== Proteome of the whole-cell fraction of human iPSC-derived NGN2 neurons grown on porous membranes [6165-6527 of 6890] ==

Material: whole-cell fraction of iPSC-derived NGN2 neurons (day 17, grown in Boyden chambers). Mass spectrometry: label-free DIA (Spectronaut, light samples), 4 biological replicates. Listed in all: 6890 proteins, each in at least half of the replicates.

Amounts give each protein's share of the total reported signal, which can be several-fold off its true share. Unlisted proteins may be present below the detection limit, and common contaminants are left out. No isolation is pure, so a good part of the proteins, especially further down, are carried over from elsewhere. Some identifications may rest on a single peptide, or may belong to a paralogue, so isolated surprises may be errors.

rank	gene name	share (ppm)	seen in
6165	MOSPD3	6	4/4
6166	ECE1	6	4/4
6167	RCAN1	6	3/4
6168	GINS3	6	3/4
6169	DHRS11	6	4/4
6170	NHERF2	6	3/4
6171	ZNF292	5.9	4/4
6172	OGFOD3	5.9	3/4
6173	CFAP410	5.9	4/4
6174	OTUD4	5.9	4/4
6175	SFT2D3	5.9	4/4
6176	PURB	5.9	4/4
6177	ATP2B2	5.9	3/4
6178	NHERF1	5.9	4/4
6179	ANTXR2	5.9	3/4
6180	NEFH	5.9	4/4
6181	ORC3	5.9	4/4
6182	SORBS3	5.9	3/4
6183	ZNF460	5.9	4/4
6184	PTPRN2	5.8	4/4
6185	NCKAP5L	5.8	4/4
6186	MED16	5.8	4/4
6187	MAP2K3	5.8	4/4
6188	BCL7C	5.8	4/4
6189	TRIM65	5.8	3/4
6190	MRPL51	5.8	3/4
6191	MFHAS1	5.8	4/4
6192	DVL3	5.8	4/4
6193	POLR1D	5.8	4/4
6194	GAL3ST3	5.8	4/4
6195	ATP1A2	5.8	4/4
6196	HLTF	5.8	4/4
6197	PIK3CB	5.8	4/4
6198	LRFN2	5.8	4/4
6199	PHC1	5.8	4/4
6200	DCHS1	5.8	4/4
6201	APBB1	5.8	4/4
6202	HEATR3	5.8	4/4
6203	FANCI	5.8	4/4
6204	USP13	5.8	4/4
6205	IVNS1ABP	5.8	4/4
6206	HMBOX1	5.7	4/4
6207	MIF4GD	5.7	3/4
6208	PTS	5.7	3/4
6209	ITGB8	5.7	4/4
6210	GRID1	5.7	3/4
6211	PTPDC1	5.7	4/4
6212	C1orf43	5.7	4/4
6213	YPEL5	5.7	3/4
6214	CHEK2	5.7	4/4
6215	SWAP70	5.7	4/4
6216	PEX3	5.7	4/4
6217	EMC9	5.7	4/4
6218	PTEN	5.7	4/4
6219	NOTCH3	5.7	3/4
6220	ANXA4	5.7	4/4
6221	OLFM3	5.7	3/4
6222	NOL8	5.6	4/4
6223	AMBRA1	5.6	3/4
6224	TTC39C	5.6	2/4
6225	AP4B1	5.6	4/4
6226	LRRC8D	5.6	4/4
6227	TPRKB	5.6	4/4
6228	KSR2	5.6	4/4
6229	GAS6	5.6	2/4
6230	RIOX2	5.6	4/4
6231	BCAS3	5.6	4/4
6232	ATAD2	5.6	4/4
6233	NAPRT	5.6	4/4
6234	STK38L	5.6	4/4
6235	C3orf38	5.6	4/4
6236	RNASEH1	5.6	4/4
6237	CHMP1A	5.6	3/4
6238	CAPNS1	5.6	4/4
6239	MGAT1	5.6	4/4
6240	MNAT1	5.5	4/4
6241	BSN	5.5	4/4
6242	RFTN1	5.5	2/4
6243	SH3PXD2A	5.5	4/4
6244	WDHD1	5.5	4/4
6245	RAD9A	5.5	4/4
6246	NKIRAS1	5.5	3/4
6247	AP5B1	5.5	4/4
6248	CHST12	5.5	2/4
6249	NPR2	5.5	3/4
6250	NEDD4	5.5	3/4
6251	AP1G2	5.5	4/4
6252	DSCC1	5.5	4/4
6253	FAM193A	5.5	4/4
6254	RNF123	5.5	4/4
6255	EPN2	5.5	4/4
6256	SAMD4B	5.5	4/4
6257	ACSF2	5.5	2/4
6258	FBXO28	5.4	2/4
6259	ANK1	5.4	4/4
6260	LARP1B	5.4	3/4
6261	KTI12	5.4	4/4
6262	DCAF15	5.4	2/4
6263	KLF12	5.4	4/4
6264	GIT2	5.4	4/4
6265	POLG	5.4	4/4
6266	LMBRD1	5.4	4/4
6267	BBS1	5.4	4/4
6268	FARP2	5.4	4/4
6269	DOCK1	5.4	4/4
6270	TMEM219	5.4	4/4
6271	UBXN2B	5.4	4/4
6272	ITGB5	5.4	3/4
6273	CDK14	5.3	4/4
6274	COG7	5.3	4/4
6275	AKR1C4	5.3	4/4
6276	GAB1	5.3	4/4
6277	MAP3K12	5.3	4/4
6278	NLGN1	5.3	4/4
6279	MIB1	5.3	4/4
6280	DCAF6	5.3	2/4
6281	INSR	5.3	2/4
6282	LYSMD1	5.3	3/4
6283	TOM1L1	5.3	2/4
6284	ABLIM3	5.3	3/4
6285	HAUS6	5.3	3/4
6286	CYHR1	5.2	3/4
6287	TMEM41B	5.2	4/4
6288	OPHN1	5.2	4/4
6289	TTPAL	5.2	4/4
6290	HLA-H	5.2	3/4
6291	PASK	5.2	4/4
6292	FAM171A1	5.2	4/4
6293	MED12	5.2	4/4
6294	MTRF1L	5.2	4/4
6295	EZH2	5.2	4/4
6296	MALSU1	5.2	3/4
6297	SPR	5.2	3/4
6298	SHC3	5.2	4/4
6299	CAMKK1	5.2	4/4
6300	SLIT1	5.2	3/4
6301	PCDHB15	5.2	4/4
6302	ATR	5.2	4/4
6303	KDM5A	5.1	4/4
6304	ASB3	5.1	4/4
6305	CHEK1	5.1	3/4
6306	MPND	5.1	4/4
6307	NAA80	5.1	3/4
6308	NSD1	5.1	4/4
6309	SLC25A19	5.1	3/4
6310	MBD1	5.1	4/4
6311	MAF1	5.1	2/4
6312	UBE2F	5.1	4/4
6313	CDK5RAP1	5	4/4
6314	CDCA2	5	4/4
6315	AUTS2	5	2/4
6316	GRIA3	5	4/4
6317	ADCY5	5	4/4
6318	FAT3	5	4/4
6319	THSD7B	5	4/4
6320	CC2D1B	5	3/4
6321	BLTP3B	5	4/4
6322	NRBP2	5	4/4
6323	CA14	5	4/4
6324	ISCA2	5	4/4
6325	CUEDC2	5	4/4
6326	GPATCH4	5	4/4
6327	FAR1	5	4/4
6328	NKTR	5	4/4
6329	NDRG2	4.9	3/4
6330	RBM19	4.9	4/4
6331	TLK1	4.9	4/4
6332	LIPE	4.9	2/4
6333	BDNF	4.9	3/4
6334	DNAJB2	4.9	4/4
6335	TMEM231	4.9	4/4
6336	PDCD7	4.9	4/4
6337	IQSEC3	4.9	3/4
6338	CKAP2	4.9	4/4
6339	GTF2H1	4.9	4/4
6340	ABHD14B	4.9	4/4
6341	GGA2	4.9	2/4
6342	ANKIB1	4.9	4/4
6343	SPTY2D1	4.8	2/4
6344	PCDHGB2	4.8	4/4
6345	PIAS1	4.8	3/4
6346	MTM1	4.8	4/4
6347	UBAC1	4.8	4/4
6348	KCTD16	4.8	3/4
6349	NBEAL1	4.8	3/4
6350	GIGYF1	4.8	3/4
6351	DCUN1D3	4.8	4/4
6352	S100A13	4.8	3/4
6353	GALNT16	4.8	4/4
6354	HMGA2	4.8	2/4
6355	TENT4B	4.7	4/4
6356	HDAC11	4.7	2/4
6357	FAM157B	4.7	2/4
6358	FKBP7	4.7	4/4
6359	DLG2	4.7	4/4
6360	LRP11	4.7	4/4
6361	BANP	4.7	3/4
6362	RPL22L1	4.7	4/4
6363	NUSAP1	4.7	3/4
6364	LMO7	4.7	2/4
6365	THADA	4.6	4/4
6366	RAB28	4.6	4/4
6367	YEATS2	4.6	3/4
6368	IFT70A/IFT70B	4.6	3/4
6369	EML3	4.6	3/4
6370	SLC27A3	4.6	3/4
6371	HAUS5	4.6	4/4
6372	DACT3	4.6	4/4
6373	DYSF	4.6	3/4
6374	ADGRA1	4.6	2/4
6375	PSMG4	4.6	3/4
6376	RASSF2	4.6	4/4
6377	SLC35C2	4.5	3/4
6378	DFFB	4.5	4/4
6379	PALLD	4.5	4/4
6380	ZSCAN26	4.5	4/4
6381	SLC17A7	4.5	3/4
6382	TSPAN4	4.5	4/4
6383	GRIK2	4.5	3/4
6384	IRS1	4.5	3/4
6385	RNF34	4.5	4/4
6386	RAD17	4.5	4/4
6387	NYNRIN	4.5	3/4
6388	KIF23	4.5	4/4
6389	EMC10	4.5	4/4
6390	PAXIP1	4.5	4/4
6391	BTN2A1	4.5	4/4
6392	ZFC3H1	4.5	3/4
6393	NEK4	4.5	4/4
6394	OR4S1	4.5	3/4
6395	NDEL1	4.5	4/4
6396	TSEN54	4.4	4/4
6397	EML6	4.4	4/4
6398	FGFBP3	4.4	2/4
6399	SMCR8	4.4	4/4
6400	MCC	4.4	4/4
6401	NSG2	4.4	4/4
6402	RPP40	4.4	4/4
6403	THOC5	4.4	4/4
6404	GAREM1	4.4	2/4
6405	DCAF11	4.4	4/4
6406	CLN6	4.4	4/4
6407	AKT2	4.4	4/4
6408	NLGN4Y	4.4	3/4
6409	LHFPL2	4.4	3/4
6410	PRKD2	4.4	3/4
6411	MDK	4.4	2/4
6412	PLA2G6	4.4	4/4
6413	PDE4B	4.4	4/4
6414	HTATIP2	4.3	3/4
6415	EMSY	4.3	4/4
6416	NDUFAB1	4.3	4/4
6417	NXT1	4.3	2/4
6418	FITM2	4.3	4/4
6419	GJA1	4.3	2/4
6420	VRK3	4.3	3/4
6421	REPS2	4.3	4/4
6422	KIF2C	4.3	4/4
6423	TBL1X	4.3	3/4
6424	TOR1AIP2	4.3	4/4
6425	LAMA1	4.3	4/4
6426	MPP7	4.3	4/4
6427	METTL15	4.3	2/4
6428	ZFP3	4.3	2/4
6429	INPP5E	4.3	4/4
6430	GRM4	4.3	3/4
6431	APIP	4.2	4/4
6432	POLI	4.2	2/4
6433	LLPH	4.2	4/4
6434	RSPRY1	4.2	4/4
6435	ST8SIA4	4.2	3/4
6436	CDCA8	4.2	4/4
6437	GPATCH2	4.2	3/4
6438	SIPA1L3	4.2	3/4
6439	GOLGA1	4.2	2/4
6440	ECHDC2	4.2	2/4
6441	KCNIP1	4.2	4/4
6442	BRWD3	4.2	4/4
6443	KIFC1	4.2	4/4
6444	SCYL3	4.2	4/4
6445	HYCC1	4.2	4/4
6446	TTK	4.1	4/4
6447	HOOK1	4.1	4/4
6448	PRPF18	4.1	2/4
6449	GBA3	4.1	3/4
6450	ATOX1	4.1	4/4
6451	CDC123	4.1	4/4
6452	DNTTIP1	4.1	3/4
6453	BRD10	4.1	4/4
6454	CLVS2	4.1	3/4
6455	ETV6	4	2/4
6456	TTF2	4	3/4
6457	PLOD2	4	4/4
6458	TMEM209	4	4/4
6459	GGT5	4	4/4
6460	MATR3	4	4/4
6461	ZNF672	4	2/4
6462	CHPF2	4	3/4
6463	SLC7A3	4	2/4
6464	ZNF451	4	3/4
6465	SOX9	4	2/4
6466	MAP3K10	4	2/4
6467	TRMT61B	4	4/4
6468	PAPOLG	4	4/4
6469	OLFM2	4	4/4
6470	PINX1	3.9	4/4
6471	DOCK6	3.9	2/4
6472	RLF	3.9	3/4
6473	TRIT1	3.9	4/4
6474	KMT2A	3.9	4/4
6475	NKAP	3.9	2/4
6476	DOC2A	3.9	4/4
6477	TMEM214	3.9	4/4
6478	UTF1	3.9	4/4
6479	CCDC120	3.9	2/4
6480	GNA12	3.8	2/4
6481	TMEM260	3.8	4/4
6482	ADAM23	3.8	3/4
6483	TMBIM6	3.8	4/4
6484	PCSK1	3.8	4/4
6485	TIGD2	3.8	3/4
6486	SYCE1	3.8	3/4
6487	CHAF1B	3.8	4/4
6488	SNX33	3.8	2/4
6489	ZNF622	3.8	4/4
6490	REL	3.8	4/4
6491	BET1L	3.8	4/4
6492	SYT3	3.8	4/4
6493	TRMT10A	3.8	3/4
6494	FCF1	3.7	4/4
6495	RFK	3.7	4/4
6496	YRDC	3.7	4/4
6497	ERC2	3.7	4/4
6498	PDZD4	3.7	4/4
6499	NCOA7	3.7	4/4
6500	ULBP3	3.7	2/4
6501	SOAT1	3.7	3/4
6502	GINS4	3.6	2/4
6503	EXT2	3.6	3/4
6504	NFKB1	3.6	3/4
6505	VLDLR	3.6	4/4
6506	SLC9A7	3.6	2/4
6507	ANKRD44	3.6	2/4
6508	MYO9B	3.6	4/4
6509	TPM4	3.6	3/4
6510	CD59	3.6	4/4
6511	ATG4C	3.6	2/4
6512	TRIM13	3.6	3/4
6513	SNX16	3.6	2/4
6514	METAP1D	3.6	2/4
6515	PCDHA10	3.6	3/4
6516	MRM3	3.6	4/4
6517	NECTIN3	3.6	4/4
6518	DNAJC28	3.6	3/4
6519	CIP2A	3.6	4/4
6520	COMMD1	3.5	2/4
6521	PANK1	3.5	4/4
6522	EBAG9	3.5	4/4
6523	KAZN	3.5	2/4
6524	DYNC2LI1	3.5	4/4
6525	RSBN1L	3.5	3/4
6526	PEX26	3.5	2/4
6527	KMT2C	3.4	3/4